Drosophila melanogaster FASN1 (3-oxoacyl-[acyl-carrier-protein] reductase)

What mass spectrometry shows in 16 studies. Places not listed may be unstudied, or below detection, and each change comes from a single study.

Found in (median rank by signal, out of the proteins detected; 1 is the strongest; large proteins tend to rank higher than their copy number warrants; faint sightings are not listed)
  S2R+ cells [rank 15 of 4200 (1 study)]
  flight muscle [rank 19 of 2200 (1 study)]
  prepupa [rank 45 of 6900 (1 study)]
  head [rank 41 of 5300 (3 studies, 34 to 120)]
  larva [rank 56 of 5100 (2 studies, 55 to 57)]
  whole body [rank 97 of 4300 (2 studies, 83 to 110)]
  testis [rank 290 of 5700 (1 study)]
  midgut [rank 180 of 1400 (2 studies, 150 to 210)]
  S2 cells [rank 270 of 1400 (1 study)]
  S2 cells (Drosophila melanogaster with Cricket paralysis virus) [rank 290 of 1400 (1 study)]
  trachea [rank 330 of 700 (1 study)]

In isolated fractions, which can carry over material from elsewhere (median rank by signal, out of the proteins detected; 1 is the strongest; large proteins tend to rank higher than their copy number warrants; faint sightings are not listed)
  brain, mitochondria [rank 73 of 2000 (1 study)]
  L2-4 cells, cytoplasm [rank 230 of 3300 (1 study)]
  L2-4 cells, membranes [rank 350 of 3900 (1 study)]
  L2-4 cells, soluble nuclear extract [rank 390 of 3800 (1 study)]
  L2-4 cells, chromatin [rank 430 of 3400 (1 study)]
  Kc167 cells, nucleus [rank 640 of 3600 (1 study)]

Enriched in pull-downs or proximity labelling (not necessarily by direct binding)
  ER BirA*G3-ER vs lacZ control without TurboID, in biotinylated proteins pulled down from larval hemolymph of Drosophila melanogaster expressing a biotin ligase in the fat body: 2.1-fold (n=3)